== LIM domain and actin-binding protein 1 (LIMA1), Sus scrofa ==

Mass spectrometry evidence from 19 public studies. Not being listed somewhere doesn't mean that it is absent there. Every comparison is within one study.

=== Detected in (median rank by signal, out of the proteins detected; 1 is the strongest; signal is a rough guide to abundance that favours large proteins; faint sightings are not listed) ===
* ileum — rank 330 of 3300 (1 study)
* pancreatic ductal organoids — rank 610 of 8300 (1 study)
* muscle satellite cells — rank 390 of 2700 (1 study)
* duodenum — rank 490 of 3500 (1 study)
* anterior pituitary cells — rank 710 of 6400 (1 study)
* endometrium — rank 650 of 5100 (1 study)
* jejunum — rank 580 of 3500 (1 study)
* stomach pylorus — rank 570 of 3000 (1 study)
* glomerulus — rank 420 of 1400 (1 study)
* pituitary gland — rank 950 of 6400 (1 study)
* cecum — rank 900 of 3500 (1 study)
* bladder urothelium — rank 340 of 490 (1 study)
* distal colon — rank 880 of 3200 (1 study)
* adenohypophysis — rank 910 of 2600 (1 study)
* kidney — rank 1100 of 3300 (1 study)
* lung — rank 1300 of 4600 (1 study)
* lung lower lobe — rank 1100 of 3200 (1 study)
* IPEC-J2 cells (Sus scrofa with Salmonella enterica) — rank 910 of 2100 (1 study)
* IPEC-J2 cells — rank 960 of 2000 (1 study)
* liver — rank 1600 of 5600 (1 study)
* lung upper lobe — rank 1200 of 2900 (1 study)
* pancreas — rank 1900 of 6500 (2 studies, 1300 to 2400)
* proximal colon — rank 1400 of 3500 (1 study)
* lung — rank 1800 of 4200 (2 studies, 1600 to 2000)
* longissimus dorsi muscle — rank 2700 of 5100 (1 study)

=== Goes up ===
* satellite cells isolated from skeletal muscle of 3-day-old pigs and expanded in culture; differentiated vs proliferating, DMD: 1.7-fold (n=4)

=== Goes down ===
* longissimus dorsi muscle of small-body Lijiang pigs; 6 months vs 0 months old, small-body Lijiang pigs: 1.9-fold (n=3)